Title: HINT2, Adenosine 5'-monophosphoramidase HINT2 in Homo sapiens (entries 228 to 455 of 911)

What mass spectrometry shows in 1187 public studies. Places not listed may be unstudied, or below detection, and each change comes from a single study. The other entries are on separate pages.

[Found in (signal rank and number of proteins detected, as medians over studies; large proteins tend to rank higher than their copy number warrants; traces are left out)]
HEK293T cells; no. 1500 of 5500 (38 studies, middle half 1100 to 2400)
CD34+ bone marrow cells; no. 1300 of 4100 (1 study)
PEER cells; no. 1200 of 3400 (1 study)
SKOV3-IP1 cells; no. 1600 of 6300 (1 study)
organotypic epidermis; no. 1600 of 6700 (1 study)
MDA-MB-435 cells; no. 910 of 2000 (1 study)
pancreatic tumor; no. 1800 of 7600 (3 studies, 1600 to 3800)
soleus muscle; no. 1400 of 4700 (2 studies, 890 to 1900)
intestinal epithelial cell monolayers; no. 1500 of 5500 (1 study)
MDA-MB-436 cells; no. 820 of 1600 (1 study)
MCF-7 cells; no. 1400 of 4600 (30 studies, middle half 1100 to 2100)
lung; no. 1400 of 4700 (7 studies, 1200 to 2400)
intestine; no. 950 of 2200 (1 study)
medulla oblongata; no. 1100 of 2900 (1 study)
pericytes (Homo sapiens with Human immunodeficiency virus 1 with Severe acute respiratory syndrome coronavirus 2); no. 1700 of 6500 (1 study)
SK-N-SH cells (Homo sapiens with West Nile virus); no. 1200 of 3200 (1 study)
melanoma tumor; no. 1100 of 2700 (1 study)
stem cell-derived islets; no. 1400 of 4700 (1 study)
glioblastoma cells; no. 1500 of 5000 (6 studies, 810 to 3700)
A549 cells; no. 1600 of 6200 (30 studies, middle half 960 to 2100)
podocytes; no. 1000 of 2400 (1 study)
small intestine epithelium; no. 620 of 890 (1 study)
kidney organoids; no. 1300 of 3800 (2 studies, 1200 to 1400)
monocyte-derived mature dendritic cells; no. 1300 of 3900 (1 study)
ReN-derived astrocytes; no. 1000 of 2300 (1 study)
induced regulatory T cells; no. 1200 of 3500 (1 study)
CD3+ T cells; no. 1200 of 3100 (1 study)
dental pulp stem cells; no. 1400 of 4400 (1 study)
LS174T cells; no. 1500 of 4700 (2 studies, 1400 to 1500)
induced neurons; no. 1700 of 6400 (5 studies, 1000 to 2100)
GAMG cells; no. 1800 of 7000 (2 studies, 1400 to 2100)
peripheral blood AML blasts; no. 1600 of 5500 (1 study)
skin; no. 1300 of 3600 (6 studies, 990 to 2200)
pluripotent stem cell-derived neurons; no. 1400 of 4100 (1 study)
synovial fibroblasts; no. 1400 of 4100 (2 studies, 920 to 1800)
Huh7 cells (Homo sapiens with Severe acute respiratory syndrome coronavirus 2); no. 1600 of 5900 (2 studies, 1400 to 1900)
NIH:OVCAR-3 cells; no. 1500 of 4900 (1 study)
left ventricle myocardium; no. 1100 of 2700 (2 studies, 290 to 2000)
Huh7 cells (Homo sapiens with MERS coronavirus); no. 1800 of 6900 (1 study)
monocyte-derived mature dendritic cells (Homo sapiens with Human alphaherpesvirus 2); no. 1300 of 3900 (1 study)
NUGC cells; no. 1000 of 2200 (1 study)
lymph node; no. 970 of 2000 (1 study)
placental villi (Homo sapiens with Zika virus); no. 1200 of 3200 (1 study)
white matter; no. 1200 of 3100 (4 studies, 890 to 3200)
regulatory T cells; no. 1200 of 3100 (1 study)
lung airway cells; no. 840 of 1500 (1 study)
Ramos cells; no. 1500 of 4500 (5 studies, 1200 to 4200)
peripheral blood mononuclear cells; no. 1700 of 6100 (4 studies, 700 to 2000)
H1299 cells; no. 1900 of 7300 (3 studies, 820 to 2600)
B-ALL cells; no. 930 of 1800 (1 study)
parietal cortex; no. 1300 of 3700 (1 study)
middle temporal gyrus; no. 1200 of 3200 (1 study)
T cells; no. 1200 of 3000 (5 studies, 850 to 2000)
HEK293 cells; no. 1700 of 5900 (40 studies, middle half 1200 to 2400)
WaGa cells (Homo sapiens with Merkel cell polyomavirus); no. 1400 of 4200 (1 study)
MM.1S cells; no. 1700 of 5600 (8 studies, middle half 700 to 2000)
CHLA-266 cells; no. 1200 of 2700 (1 study)
SK-MEL-239 cells; no. 1500 of 4700 (1 study)
OE19 cells; no. 1300 of 3200 (1 study)
premotor cortex; no. 1300 of 3700 (1 study)
exocrine pancreas parenchyma; no. 1100 of 2500 (1 study)
SH-SY5Y cells; no. 1900 of 7500 (13 studies, middle half 1600 to 2800)
HCT-15 cells; no. 1700 of 5900 (2 studies, 680 to 2700)
HGEK-16 gingival keratinocytes; no. 1200 of 3100 (1 study)
glioblastoma stem cells; no. 1200 of 2900 (2 studies, 1100 to 1400)
low-grade serous ovarian carcinoma cell lines; no. 1700 of 5500 (1 study)
colon mucosa; no. 1400 of 3700 (4 studies, 1100 to 2000)
NCI-H292 cells; no. 1000 of 2000 (1 study)
SUP-T1 cells; no. 1200 of 3100 (1 study)
monocyte-derived mature dendritic cells (Homo sapiens with Human alphaherpesvirus 1); no. 1400 of 3900 (1 study)
nasal mucosa; no. 1100 of 2400 (2 studies, 500 to 1700)
PSN1 cells; no. 2100 of 8900 (1 study)
duodenum; no. 820 of 1300 (2 studies, 600 to 1000)
CCRF-CEM cells; no. 1400 of 3600 (1 study)
HPAC cells; no. 1500 of 4300 (2 studies, 1300 to 1600)
BT12 cells; no. 1100 of 2400 (1 study)
ALL-SIL cells; no. 1300 of 3300 (1 study)
embryonic stem cells; no. 1900 of 7100 (6 studies, 1300 to 4600)
PANC-1 and stellate cell co-culture; no. 1100 of 2200 (1 study)
SK-N-BE(2)-C cells; no. 1600 of 4700 (1 study)
cerebellum; no. 1400 of 3500 (4 studies, 760 to 1900)
Hep3B2.1-7 cells; no. 1900 of 6600 (1 study)
HCA2 fibroblasts; no. 1000 of 2000 (1 study)
A549 cells (Homo sapiens with Influenza A virus); no. 1900 of 7100 (4 studies, 1400 to 2600)
HT-29 cells; no. 1900 of 7100 (6 studies, 430 to 4300)
SK-N-BE(2) cells (Homo sapiens with Human alphaherpesvirus 3); no. 1700 of 5600 (1 study)
glomeruli; no. 1400 of 4000 (2 studies, 1100 to 1800)
MOLT-4 cells; no. 1700 of 5600 (2 studies, 1400 to 2000)
ML-2 cells; no. 1800 of 5800 (1 study)
triple-negative breast cancer cells; no. 1100 of 2300 (1 study)
conventional CD4+ T cells; no. 1300 of 3000 (1 study)
sensorimotor cortex; no. 1300 of 3200 (1 study)
ileum; no. 1400 of 3500 (1 study)
2102Ep cells; no. 1300 of 3200 (1 study)
HPAF-II cells; no. 1200 of 2700 (3 studies, 590 to 1200)
CD4+CCR6+ T cells; no. 1600 of 5000 (1 study)
B cells; no. 1200 of 2900 (3 studies, 280 to 1800)
breast; no. 1800 of 5900 (3 studies, 720 to 2400)
LUHMES cells; no. 1600 of 4700 (2 studies, 1300 to 1800)
SEM cells; no. 2100 of 8100 (1 study)
neutrophils; no. 1400 of 3800 (2 studies, 1400 to 1500)
ME-1 cells; no. 1800 of 5800 (1 study)
A375 cells; no. 1800 of 5800 (13 studies, middle half 1600 to 2000)
naive B cells; no. 1300 of 3300 (2 studies, 940 to 1800)
endothelial colony forming cells; no. 2100 of 8300 (1 study)
retina; no. 1500 of 4100 (2 studies, 750 to 2300)
cultured cancer cells; no. 2100 of 8300 (1 study)
pericytes; no. 1900 of 6500 (1 study)
RD cells; no. 2100 of 7700 (2 studies, 1400 to 2700)
liver metastasis; no. 2000 of 7000 (1 study)
KMS-34 cells; no. 1600 of 4700 (1 study)
SD-1 cells; no. 1800 of 5700 (1 study)
iPSC-derived neurons; no. 1900 of 6800 (6 studies, 1400 to 3300)
iPSC-derived podocytes; no. 1400 of 3400 (1 study)
urinary bladder; no. 1600 of 4600 (1 study)
C1R cells; no. 1100 of 2200 (1 study)
Huh7 cells (Homo sapiens with SARS coronavirus); no. 1900 of 6500 (1 study)
NCH82 cells; no. 1200 of 2600 (1 study)
A549 cells (Homo sapiens with Human adenovirus C serotype 5); no. 1800 of 5600 (1 study)
brain; no. 1600 of 4700 (5 studies, 780 to 2100)
activated CD4+ T cells; no. 1400 of 3400 (1 study)
Merkel cell carcinoma xenograft tumor (Homo sapiens with Mus musculus); no. 2500 of 11000 (1 study)
colorectal tumor; no. 1500 of 4000 (5 studies, 1300 to 3800)
BE(2)-C cells; no. 2100 of 7400 (1 study)
IMR-32 cells; no. 1400 of 3200 (1 study)
occipital cortex; no. 1500 of 3800 (1 study)
MDA-MB-231 cells; no. 1600 of 4500 (29 studies, middle half 1200 to 2500)
SK-MEL-2 cells; no. 2000 of 6600 (1 study)
mature monocyte-derived dendritic cells (Homo sapiens with human herpesvirus 2); no. 1500 of 3800 (1 study)
metastatic tumor; no. 1100 of 2100 (1 study)
HEK293 Flp-In cells; no. 2200 of 8400 (1 study)
melanoma; no. 2100 of 7300 (3 studies, 1600 to 2700)
carotid artery; no. 1100 of 2200 (1 study)
H1944 cells; no. 1300 of 2700 (1 study)
Capan-2 cells; no. 1700 of 4900 (1 study)
Ewing sarcoma cells; no. 2100 of 7300 (1 study)
cortical organoids; no. 1700 of 4900 (3 studies, 1600 to 1900)
A549 cells (Homo sapiens with Severe acute respiratory syndrome coronavirus 2); no. 1600 of 4100 (4 studies, 1100 to 2300)
PC-3 cells; no. 2000 of 6600 (8 studies, middle half 1900 to 2400)
SK-BR-3 cells; no. 1800 of 5600 (3 studies, 790 to 3700)
iPSC-derived midbrain progenitor cells; no. 2000 of 6700 (1 study)
KARPAS-45 cells; no. 1400 of 3400 (1 study)
CD8+ T cells; no. 1200 of 2400 (4 studies, 730 to 2000)
NCI-H1650 cells; no. 1400 of 3300 (1 study)
H460 cells; no. 1700 of 4800 (2 studies, 1500 to 1900)
craniopharyngioma; no. 1500 of 3600 (1 study)
cerebral cortex; no. 1800 of 5500 (5 studies, 890 to 2500)
acute myeloid leukemia cells; no. 1600 of 4300 (1 study)
THP-1 macrophages; no. 1700 of 4800 (9 studies, middle half 1300 to 2100)
frontal cortex; no. 1500 of 3700 (5 studies, 920 to 1700)
Hs 766T cells; no. 1300 of 2700 (1 study)
medulloblastoma; no. 2200 of 7700 (2 studies, 1900 to 2500)
VL-17A cells; no. 2000 of 6100 (1 study)
HSB-2 cells; no. 1400 of 3300 (1 study)
LS1034 cells; no. 2200 of 7900 (1 study)
MM6 cells; no. 1900 of 5900 (1 study)
differentiated SH-SY5Y cells; no. 910 of 1300 (1 study)
mature monocyte-derived dendritic cells; no. 1500 of 3800 (1 study)
pancreatic duct-like organoids; no. 1800 of 5200 (2 studies, 1700 to 1900)
WM239A cells; no. 2100 of 7200 (1 study)
olfactory bulb; no. 1400 of 3000 (2 studies, 930 to 1800)
HEL92.1.7 cells; no. 1900 of 5800 (1 study)
KURAMOCHI cells; no. 1800 of 5100 (1 study)
OMM2.5 cells; no. 1500 of 3400 (1 study)
Flp-In 293 cells; no. 2200 of 7700 (1 study)
coronary artery endothelial cells; no. 1600 of 3900 (4 studies, 850 to 2800)
MOLT-16 cells; no. 1500 of 3400 (1 study)
umbilical cord blood; no. 1200 of 2200 (1 study)
monocyte-derived macrophages; no. 1800 of 5000 (8 studies, middle half 1000 to 2000)
HUVEC; no. 2400 of 8500 (3 studies, 1500 to 2800)
lentoid bodies; no. 2400 of 8700 (1 study)
skeletal muscle myotubes; no. 1500 of 3400 (2 studies)
umbilical vein endothelial cells; no. 2000 of 5900 (3 studies, 1900 to 2800)
anterior lens capsule; no. 1900 of 5500 (1 study)
prostate tumor xenograft; no. 1000 of 1500 (1 study)
glomerulus; no. 1100 of 1800 (2 studies)
MEG-01 cells; no. 2200 of 7300 (2 studies, 1700 to 2800)
T24 cells; no. 1400 of 3000 (3 studies, 1400 to 2000)
femoral artery; no. 1600 of 3600 (1 study)
internal thoracic artery endothelial cells; no. 1400 of 3000 (1 study)
hippocampal graft (Homo sapiens with Mus musculus); no. 2300 of 7600 (1 study)
brainstem; no. 1700 of 4000 (1 study)
VM-Cub-1 cells; no. 1300 of 2400 (1 study)
Ishikawa cells; no. 1900 of 5400 (2 studies, 660 to 3200)
U2OS cells; no. 2100 of 6500 (14 studies, middle half 1600 to 2700)
lung tumor; no. 2000 of 5700 (4 studies, 2000 to 4200)
SK-N-SH cells (Homo sapiens with Severe acute respiratory syndrome coronavirus 2); no. 1800 of 4600 (1 study)
HFF-1 cells; no. 2000 of 5400 (3 studies, 1400 to 2100)
colon; no. 1800 of 4400 (5 studies, 1400 to 2900)
NUGC-4 cells; no. 1300 of 2300 (1 study)
hippocampus; no. 1700 of 4100 (3 studies, 860 to 1700)
placental villi; no. 1500 of 3200 (1 study)
neural stem cell spheroids; no. 1400 of 2600 (1 study)
JeKo-1 cells; no. 2000 of 5500 (1 study)
OV231 cells; no. 2300 of 7200 (1 study)
THP-1 cells; no. 1900 of 5100 (15 studies, middle half 1300 to 2400)
differentiated neurons; no. 1500 of 3200 (1 study)
esophagus; no. 2100 of 5800 (3 studies, 1800 to 2900)
kidney endothelial cells; no. 2500 of 8500 (1 study)
microglia; no. 2300 of 7200 (1 study)
ERα-CALUX cells; no. 1900 of 4700 (1 study)
293T cells; no. 2000 of 5400 (2 studies, 1300 to 2700)
iPSC-derived myoblasts; no. 2100 of 5700 (1 study)
HaCaT cells; no. 1700 of 3900 (7 studies, 950 to 3400)
cardiac endothelial cells; no. 2500 of 8400 (1 study)
ACHN cells; no. 1600 of 3400 (1 study)
Calu-3 cells; no. 2300 of 7400 (2 studies, 2000 to 2700)
jejunal enteroids; no. 2200 of 6700 (1 study)
HFF-1 cells (Homo sapiens with Human betaherpesvirus 5); no. 1900 of 5100 (1 study)
Calu-3 cells (Homo sapiens with Severe acute respiratory syndrome coronavirus 2); no. 2400 of 7400 (4 studies, 1500 to 3100)
iris; no. 1400 of 2800 (1 study)
lung endothelial cells; no. 2500 of 8500 (1 study)
SUIT-2 cells; no. 1400 of 2500 (1 study)
MOLM-13 cells; no. 2400 of 7600 (2 studies)
medulloblastoma tumor; no. 2500 of 8300 (1 study)
LNCaP AI cells; no. 2300 of 6700 (1 study)
Caco-2 cells; no. 1900 of 4900 (6 studies, 980 to 2600)
HT-1080 cells; no. 2300 of 6600 (4 studies, 1700 to 2800)
P12-ICHIKAWA cells; no. 1600 of 3300 (1 study)
keratinocytes; no. 1800 of 4200 (5 studies, 1400 to 2600)
SeAx cells; no. 1600 of 3500 (1 study)
Caco-2 cells (Homo sapiens with Severe acute respiratory syndrome coronavirus 2); no. 2000 of 5100 (4 studies, 1300 to 3300)
DKFZ-BT40 cells; no. 2100 of 5600 (1 study)
monocytes; no. 1500 of 3000 (3 studies, 1200 to 1600)
LPS141 cells; no. 2300 of 6600 (1 study)
esophageal epithelium; no. 1400 of 2500 (1 study)
BJ fibroblasts; no. 1400 of 2500 (1 study)
patient-derived tumoroids; no. 2300 of 6600 (1 study)